Rattus norvegicus Edil3 – EGF-like repeat and discoidin I-like domain-containing protein 3

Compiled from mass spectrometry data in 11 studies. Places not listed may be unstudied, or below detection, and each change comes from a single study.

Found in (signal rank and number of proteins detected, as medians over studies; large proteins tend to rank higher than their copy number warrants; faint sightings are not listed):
- spinal cord: #910 of 6700 (2 studies, 440 to 1400)
- NR8383 cells: #1800 of 6000 (1 study)
- cortical neurons: #1800 of 4700 (1 study)
- oligodendrocyte precursor cells: #2000 of 3400 (1 study)
- frontal cortex: #2900 of 5800 (2 studies, 2800 to 2900)
- hippocampus: #3900 of 8000 (3 studies, 2900 to 5000)

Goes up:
- hippocampus of young (1.5-month-old) male rats | NHE6 knockout vs wild type | 2.7-fold (n=7)
- hippocampus of 8.5-month-old male rats | NHE6 knockout vs wild type | 2.2-fold (n=7)
- primary oligodendrocyte precursor cells from neonatal rat cortex, differentiated in culture | 6 days of differentiation vs undifferentiated | 2.4-fold (n=2)

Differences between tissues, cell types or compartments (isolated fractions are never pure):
- Rattus norvegicus brain | synaptic vesicle fraction vs synaptosome fraction | 12-fold higher (n=3)